== Chlorocebus sabaeus DPP3 (Dipeptidyl peptidase 3) ==

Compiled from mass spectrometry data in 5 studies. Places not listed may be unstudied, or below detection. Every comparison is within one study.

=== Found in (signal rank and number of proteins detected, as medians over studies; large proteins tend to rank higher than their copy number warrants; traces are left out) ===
- COS-7 cells | no. 1400 of 7900 (1 study)
- Vero E6 cells (Chlorocebus sabaeus with Severe acute respiratory syndrome coronavirus 2) | no. 1000 of 4300 (4 studies, 600 to 1700)
- Vero E6 cells | no. 1400 of 5100 (2 studies, 1200 to 1600)